Title: Vitis vinifera 31 kDa ribonucleoprotein, chloroplastic (VIT_08s0040g01760)

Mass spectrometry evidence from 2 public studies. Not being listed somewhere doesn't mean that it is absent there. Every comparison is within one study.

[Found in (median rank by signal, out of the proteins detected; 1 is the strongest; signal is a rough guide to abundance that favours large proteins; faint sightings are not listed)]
leaf; #170 of 2900 (1 study)
young leaf; #170 of 2400 (1 study)
young leaf (Vitis vinifera with Grapevine red blotch virus); #170 of 2400 (1 study)
leaf (Vitis vinifera with Grapevine red blotch virus); #200 of 3000 (1 study)
leaf petiole; #560 of 3900 (1 study)
leaf petiole (Vitis vinifera with Grapevine red blotch virus); #660 of 4000 (1 study)
berry mesocarp; #650 of 1400 (1 study)

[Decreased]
berry mesocarp of Niagara Rosada grapevine; post-veraison vs pre-veraison: 8.4× (n=3)